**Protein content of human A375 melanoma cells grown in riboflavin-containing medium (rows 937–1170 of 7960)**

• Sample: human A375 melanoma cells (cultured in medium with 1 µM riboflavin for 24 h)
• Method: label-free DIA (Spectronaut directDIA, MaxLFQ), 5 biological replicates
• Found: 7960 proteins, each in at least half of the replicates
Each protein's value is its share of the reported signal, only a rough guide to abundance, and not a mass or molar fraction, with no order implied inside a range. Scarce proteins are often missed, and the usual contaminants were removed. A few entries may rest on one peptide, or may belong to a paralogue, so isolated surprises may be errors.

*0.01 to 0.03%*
AAAS (Aladin) [Q9NRG9]; ABCF1 (ATP-binding cassette sub-family F member 1) [Q8NE71]; ACAT1 (Acetyl-CoA acetyltransferase, mitochondrial) [P24752]; ACIN1 (Apoptotic chromatin condensation inducer in the nucleus) [Q9UKV3]; ACO2 (Aconitate hydratase, mitochondrial) [Q99798]; ADAR (Double-stranded RNA-specific adenosine deaminase) [P55265]; ADSL (Adenylosuccinate lyase) [P30566]; AGK (Acylglycerol kinase, mitochondrial) [Q53H12]; ALDH7A1 (Alpha-aminoadipic semialdehyde dehydrogenase) [P49419]; ANXA7 (Annexin A7) [P20073]; AP1B1 (AP-1 complex subunit beta-1) [Q10567]; AP1G1 (AP-1 complex subunit gamma-1) [O43747]; AP2M1 (AP-2 complex subunit mu) [Q96CW1]; AP2S1 (AP-2 complex subunit sigma) [P53680]; ARL1 (ADP-ribosylation factor-like protein 1) [P40616]; ARL6IP5 (PRA1 family protein 3) [O75915]; ARPC3 (Actin-related protein 2/3 complex subunit 3) [O15145]; ATP5ME (ATP synthase F(0) complex subunit e, mitochondrial) [P56385]; ATP5MF (ATP synthase F(0) complex subunit f, mitochondrial) [P56134]; ATP5MK (ATP synthase F(0) complex subunit k, mitochondrial) [Q96IX5]; ATP6V1B2 (V-type proton ATPase subunit B, brain isoform) [P21281]; BCAP31 (B-cell receptor-associated protein 31) [P51572].
BPNT1 (3'(2'),5'-bisphosphate nucleotidase 1) [O95861]; BUD31 (Protein BUD31 homolog) [P41223]; BZW1 (eIF5-mimic protein 2) [Q7L1Q6]; C1QBP (Complement component 1 Q subcomponent-binding protein, mitochondrial) [Q07021]; CALD1 (Caldesmon) [Q05682]; CAPN1 (Calpain-1 catalytic subunit) [P07384]; CAPZA2 (F-actin-capping protein subunit alpha-2) [P47755]; CBFB (Core-binding factor subunit beta) [Q13951]; CD44 (CD44 antigen) [P16070]; CDK2 (Cyclin-dependent kinase 2) [P24941]; CEMIP2 (Cell surface hyaluronidase CEMIP2) [Q9UHN6]; CHCHD3 (MICOS complex subunit MIC19) [Q9NX63]; CHMP5 (Charged multivesicular body protein 5) [Q9NZZ3]; CHORDC1 (Cysteine and histidine-rich domain-containing protein 1) [Q9UHD1]; CLPX (ATP-dependent clpX-like chaperone, mitochondrial) [O76031]; COPS7B (COP9 signalosome complex subunit 7b) [Q9H9Q2]; CSK (Tyrosine-protein kinase CSK) [P41240]; CSTB (Cystatin-B) [P04080]; CTBP2 (C-terminal-binding protein 2) [P56545]; CTNNBL1 (Beta-catenin-like protein 1) [Q8WYA6]; CTSZ (Cathepsin Z) [Q9UBR2]; DDX23 (Probable ATP-dependent RNA helicase DDX23) [Q9BUQ8].
DDX54 (ATP-dependent RNA helicase DDX54) [Q8TDD1]; DDX56 (Probable ATP-dependent RNA helicase DDX56) [Q9NY93]; DERL1 (Derlin-1) [Q9BUN8]; DIMT1 (Dimethyladenosine transferase) [Q9UNQ2]; DNAJA3 (DnaJ homolog subfamily A member 3, mitochondrial) [Q96EY1]; DNAJC3 (DnaJ homolog subfamily C member 3) [Q13217]; DNAJC8 (DnaJ homolog subfamily C member 8) [O75937]; DNAJC9 (DnaJ homolog subfamily C member 9) [Q8WXX5]; DPM3 (Dolichol-phosphate mannosyltransferase subunit 3) [Q9P2X0]; DPP3 (Dipeptidyl peptidase 3) [Q9NY33]; DPYSL3 (Dihydropyrimidinase-related protein 3) [Q14195]; DPYSL5 (Dihydropyrimidinase-related protein 5) [Q9BPU6]; DRAP1 (Dr1-associated corepressor) [Q14919]; DRG1 (Developmentally-regulated GTP-binding protein 1) [Q9Y295]; DYNC1LI1 (Cytoplasmic dynein 1 light intermediate chain 1) [Q9Y6G9]; ECPAS (Proteasome adapter and scaffold protein ECM29) [Q5VYK3]; EDC4 (Enhancer of mRNA-decapping protein 4) [Q6P2E9]; EIF1AX (Eukaryotic translation initiation factor 1A, X-chromosomal) [P47813]; EIF2B1 (Translation initiation factor eIF2B subunit alpha) [Q14232]; ELAC2 (Zinc phosphodiesterase ELAC protein 2) [Q9BQ52]; EMC1 (ER membrane protein complex subunit 1) [Q8N766]; EXOSC4 (Exosome complex component RRP41) [Q9NPD3].
EXOSC6 (Exosome complex component MTR3) [Q5RKV6]; FAF1 (FAS-associated factor 1) [Q9UNN5]; FAF2 (FAS-associated factor 2) [Q96CS3]; FAM107B (Protein FAM107B) [Q9H098]; FDPS (Farnesyl pyrophosphate synthase) [P14324]; FKBP11 (Peptidyl-prolyl cis-trans isomerase FKBP11) [Q9NYL4]; FKBP1A (Peptidyl-prolyl cis-trans isomerase FKBP1A) [P62942]; FKBP3 (Peptidyl-prolyl cis-trans isomerase FKBP3) [Q00688]; FLII (Protein flightless-1 homolog) [Q13045]; GALNT2 (Polypeptide N-acetylgalactosaminyltransferase 2) [Q10471]; GAPVD1 (GTPase-activating protein and VPS9 domain-containing protein 1) [Q14C86]; GCLM (Glutamate--cysteine ligase regulatory subunit) [P48507]; GFM1 (Elongation factor G, mitochondrial) [Q96RP9]; GFPT1 (Glutamine--fructose-6-phosphate aminotransferase [isomerizing] 1) [Q06210]; GNAI3 (Guanine nucleotide-binding protein G(i) subunit alpha-3) [P08754]; GNPDA1 (Glucosamine-6-phosphate deaminase 1) [P46926]; GPD2 (Glycerol-3-phosphate dehydrogenase, mitochondrial) [P43304]; GRPEL1 (GrpE protein homolog 1, mitochondrial) [Q9HAV7]; GRWD1 (Glutamate-rich WD repeat-containing protein 1) [Q9BQ67]; GSPT1 (Eukaryotic peptide chain release factor GTP-binding subunit ERF3A) [P15170]; GTF2F2 (General transcription factor IIF subunit 2) [P13984]; HADH (Hydroxyacyl-coenzyme A dehydrogenase, mitochondrial) [Q16836].
HAT1 (Histone acetyltransferase type B catalytic subunit) [O14929]; HEATR1 (HEAT repeat-containing protein 1) [Q9H583]; HNRNPUL1 (Heterogeneous nuclear ribonucleoprotein U-like protein 1) [Q9BUJ2]; HSD17B12 (Very-long-chain 3-oxoacyl-CoA reductase) [Q53GQ0]; HSP90AA4P (Putative heat shock protein HSP 90-alpha A4) [Q58FG1]; HSPBP1 (Hsp70-binding protein 1) [Q9NZL4]; HUWE1 (E3 ubiquitin-protein ligase HUWE1) [Q7Z6Z7]; IGF2BP3 (Insulin-like growth factor 2 mRNA-binding protein 3) [O00425]; IMP3 (U3 small nucleolar ribonucleoprotein protein IMP3) [Q9NV31]; IMP4 (U3 small nucleolar ribonucleoprotein protein IMP4) [Q96G21]; INPP5F (Phosphatidylinositide phosphatase SAC2) [Q9Y2H2]; ITPA (Inosine triphosphate pyrophosphatase) [Q9BY32]; KIF2A (Kinesin-like protein KIF2A) [O00139]; KNTC1 (Kinetochore-associated protein 1) [P50748]; KPNA3 (Importin subunit alpha-4) [O00505]; KRT18 (Keratin, type I cytoskeletal 18) [P05783]; LBR (Delta(14)-sterol reductase LBR) [Q14739]; LSM6 (U6 snRNA-associated Sm-like protein LSm6) [P62312]; MAP4 (Microtubule-associated protein 4) [P27816]; MTDH (Protein LYRIC) [Q86UE4]; MYH10 (Myosin-10) [P35580]; NAPA (Alpha-soluble NSF attachment protein) [P54920].
NCAPD2 (Condensin complex subunit 1) [Q15021]; NDUFA4 (Cytochrome c oxidase subunit NDUFA4) [O00483]; NDUFA9 (NADH dehydrogenase [ubiquinone] 1 alpha subcomplex subunit 9, mitochondrial) [Q16795]; NDUFB10 (NADH dehydrogenase [ubiquinone] 1 beta subcomplex subunit 10) [O96000]; NDUFS2 (NADH dehydrogenase [ubiquinone] iron-sulfur protein 2, mitochondrial) [O75306]; NIBAN2 (Protein Niban 2) [Q96TA1]; NIT2 (Omega-amidase NIT2) [Q9NQR4]; NNMT (Nicotinamide N-methyltransferase) [P40261]; NOB1 (RNA-binding protein NOB1) [Q9ULX3]; NOC2L (Nucleolar complex protein 2 homolog) [Q9Y3T9]; NOC3L (Nucleolar complex protein 3 homolog) [Q8WTT2]; NOP16 (Nucleolar protein 16) [Q9Y3C1]; NOP53 (Ribosome biogenesis protein NOP53) [Q9NZM5]; NOSIP (Nitric oxide synthase-interacting protein) [Q9Y314]; NSF (Vesicle-fusing ATPase) [P46459]; NUDCD1 (NudC domain-containing protein 1) [Q96RS6]; NUDT5 (ADP-sugar pyrophosphatase) [Q9UKK9]; NUFIP2 (FMR1-interacting protein NUFIP2) [Q7Z417]; NUP155 (Nuclear pore complex protein Nup155) [O75694]; NUP205 (Nuclear pore complex protein Nup205) [Q92621]; NUP214 (Nuclear pore complex protein Nup214) [P35658]; NUP50 (Nuclear pore complex protein Nup50) [Q9UKX7].
OGA (Protein O-GlcNAcase) [O60502]; PAFAH1B3 (Platelet-activating factor acetylhydrolase IB subunit alpha1) [Q15102]; PAXBP1 (PAX3- and PAX7-binding protein 1) [Q9Y5B6]; PBK (Lymphokine-activated killer T-cell-originated protein kinase) [Q96KB5]; PDCD11 (Protein RRP5 homolog) [Q14690]; PDE12 (2',5'-phosphodiesterase 12) [Q6L8Q7]; PDLIM4 (PDZ and LIM domain protein 4) [P50479]; PFDN2 (Prefoldin subunit 2) [Q9UHV9]; PFDN6 (Prefoldin subunit 6) [O15212]; PFKM (ATP-dependent 6-phosphofructokinase, muscle type) [P08237]; PIN4 (Peptidyl-prolyl cis-trans isomerase NIMA-interacting 4) [Q9Y237]; PITPNB (Phosphatidylinositol transfer protein beta isoform) [P48739]; PLAA (Phospholipase A-2-activating protein) [Q9Y263]; PLOD1 (Procollagen-lysine,2-oxoglutarate 5-dioxygenase 1) [Q02809]; PNO1 (RNA-binding protein PNO1) [Q9NRX1]; POLR1C (DNA-directed RNA polymerases I and III subunit RPAC1) [O15160]; POLR2B (DNA-directed RNA polymerase II subunit RPB2) [P30876]; PPIF (Peptidyl-prolyl cis-trans isomerase F, mitochondrial) [P30405]; PPP1CB (Serine/threonine-protein phosphatase PP1-beta catalytic subunit) [P62140]; PPP1CC (Serine/threonine-protein phosphatase PP1-gamma catalytic subunit) [P36873]; PPP1R12A (Protein phosphatase 1 regulatory subunit 12A) [O14974]; PPP2R2A (Serine/threonine-protein phosphatase 2A 55 kDa regulatory subunit B alpha isoform) [P63151].
PRKAR2A (cAMP-dependent protein kinase type II-alpha regulatory subunit) [P13861]; PRPF3 (U4/U6 small nuclear ribonucleoprotein Prp3) [O43395]; PSMD8 (26S proteasome non-ATPase regulatory subunit 8) [P48556]; PSMF1 (Proteasome inhibitor PI31 subunit) [Q92530]; PSMG1 (Proteasome assembly chaperone 1) [O95456]; PSPH (Phosphoserine phosphatase) [P78330]; PTMA (Prothymosin alpha) [P06454]; PTPN11 (Tyrosine-protein phosphatase non-receptor type 11) [Q06124]; PURA (Transcriptional activator protein Pur-alpha) [Q00577]; RAB11B (Ras-related protein Rab-11B) [Q15907]; RAB21 (Ras-related protein Rab-21) [Q9UL25]; RAB2A (Ras-related protein Rab-2A) [P61019]; RAVER1 (Ribonucleoprotein PTB-binding 1) [Q8IY67]; RBBP7 (Histone-binding protein RBBP7) [Q16576]; RBM25 (RNA-binding protein 25) [P49756]; RDH11 (Retinol dehydrogenase 11) [Q8TC12]; RECQL (ATP-dependent DNA helicase Q1) [P46063]; RFC2 (Replication factor C subunit 2) [P35250]; RFC4 (Replication factor C subunit 4) [P35249]; RHOC (Rho-related GTP-binding protein RhoC) [P08134]; ROCK2 (Rho-associated protein kinase 2) [O75116]; RPRD1B (Regulation of nuclear pre-mRNA domain-containing protein 1B) [Q9NQG5].
RPS29 (Small ribosomal subunit protein uS14) [P62273]; RRM1 (Ribonucleoside-diphosphate reductase large subunit) [P23921]; RTRAF (RNA transcription, translation and transport factor protein) [Q9Y224]; S100A16 (Protein S100-A16) [Q96FQ6]; SAFB2 (Scaffold attachment factor B2) [Q14151]; SAMM50 (Sorting and assembly machinery component 50 homolog) [Q9Y512]; SAR1A (Small COPII coat GTPase SAR1A) [Q9NR31]; SARS1 (Serine--tRNA ligase, cytoplasmic) [P49591]; SCCPDH (Saccharopine dehydrogenase-like oxidoreductase) [Q8NBX0]; SCO1 (Protein SCO1 homolog, mitochondrial) [O75880]; SEC11A (Signal peptidase complex catalytic subunit SEC11A) [P67812]; SEC13 (Protein SEC13 homolog) [P55735]; SEC23B (Protein transport protein Sec23B) [Q15437]; SEC24C (Protein transport protein Sec24C) [P53992]; SERPINB6 (Serpin B6) [P35237]; SERPINE2 (Glia-derived nexin) [P07093]; SFXN3 (Sideroflexin-3) [Q9BWM7]; SLC25A13 (Electrogenic aspartate/glutamate antiporter SLC25A13, mitochondrial) [Q9UJS0]; SLC26A2 (Sulfate transporter) [P50443]; SMARCA5 (SWI/SNF-related matrix-associated actin-dependent regulator of chromatin subfamily A member 5) [O60264]; SMC2 (Structural maintenance of chromosomes protein 2) [O95347]; SMC3 (Structural maintenance of chromosomes protein 3) [Q9UQE7].
SNRNP40 (U5 small nuclear ribonucleoprotein 40 kDa protein) [Q96DI7]; SNRPC (U1 small nuclear ribonucleoprotein C) [P09234]; SNW1 (SNW domain-containing protein 1) [Q13573]; SPAG9 (C-Jun-amino-terminal kinase-interacting protein 4) [O60271]; SPCS3 (Signal peptidase complex subunit 3) [P61009]; SQSTM1 (Sequestosome-1) [Q13501]; SRP68 (Signal recognition particle subunit SRP68) [Q9UHB9]; SRSF11 (Serine/arginine-rich splicing factor 11) [Q05519]; STK10 (Serine/threonine-protein kinase 10) [O94804]; STT3B (Dolichyl-diphosphooligosaccharide--protein glycosyltransferase subunit STT3B) [Q8TCJ2]; STUB1 (E3 ubiquitin-protein ligase CHIP) [Q9UNE7]; SUPT16H (FACT complex subunit SPT16) [Q9Y5B9]; TFB2M (Dimethyladenosine transferase 2, mitochondrial) [Q9H5Q4]; TFG (Protein TFG) [Q92734]; TIMM44 (Mitochondrial import inner membrane translocase subunit TIM44) [O43615]; TIPRL (TIP41-like protein) [O75663]; TMCO1 (Calcium load-activated calcium channel) [Q9UM00]; TMED9 (Transmembrane emp24 domain-containing protein 9) [Q9BVK6]; TOP1 (DNA topoisomerase 1) [P11387]; TOR1AIP1 (Torsin-1A-interacting protein 1) [Q5JTV8]; TTLL12 (Tubulin--tyrosine ligase-like protein 12) [Q14166]; TUBB6 (Tubulin beta-6 chain) [Q9BUF5].
TXLNA (Alpha-taxilin) [P40222]; TYMS (Thymidylate synthase) [P04818]; UBA3 (NEDD8-activating enzyme E1 catalytic subunit) [Q8TBC4]; UBA6 (Ubiquitin-like modifier-activating enzyme 6) [A0AVT1]; UBE2Z (Ubiquitin-conjugating enzyme E2 Z) [Q9H832]; UBE3A (Ubiquitin-protein ligase E3A) [Q05086]; UQCR10 (Cytochrome b-c1 complex subunit 9) [Q9UDW1]; UQCRC2 (Cytochrome b-c1 complex subunit 2, mitochondrial) [P22695]; USP11 (Ubiquitin carboxyl-terminal hydrolase 11) [P51784]; VPS26A (Vacuolar protein sorting-associated protein 26A) [O75436]; WBP11 (WW domain-binding protein 11) [Q9Y2W2]; WDR18 (WD repeat-containing protein 18) [Q9BV38]; XPOT (Exportin-T) [O43592]; ZNF692 (Zinc finger protein 692) [Q9BU19].